Glycine max LOC100809861 – methionine--tRNA ligase [K7LSH9]

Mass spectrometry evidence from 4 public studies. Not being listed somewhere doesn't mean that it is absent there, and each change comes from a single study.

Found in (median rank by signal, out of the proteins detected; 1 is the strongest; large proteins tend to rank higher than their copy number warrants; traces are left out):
* root [no. 390 of 5500 (1 study)]
* miso (microbial community with Glycine max) [no. 470 of 1200 (1 study)]
* radicle [no. 940 of 3100 (1 study)]
* alternative protein food [no. 1200 of 4300 (1 study)]